== DNA repair protein RAD50 (RAD50), Arabidopsis thaliana ==

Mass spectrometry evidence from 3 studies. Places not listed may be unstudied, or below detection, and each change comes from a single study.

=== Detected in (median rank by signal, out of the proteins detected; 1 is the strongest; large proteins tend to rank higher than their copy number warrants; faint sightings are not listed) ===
• seedling [#3200 of 6100 (2 studies, 2900 to 3400)]

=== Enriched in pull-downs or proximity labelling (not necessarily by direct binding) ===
• GFP-trap pull-downs from nuclei of Arabidopsis thaliana shoot tissue | CHR4 pull-down vs YFP alone | 13x (n=3)
• GFP-trap pull-downs from nuclei of Arabidopsis thaliana shoot tissue | AP1 pull-down vs YFP alone | 6.1x (n=3)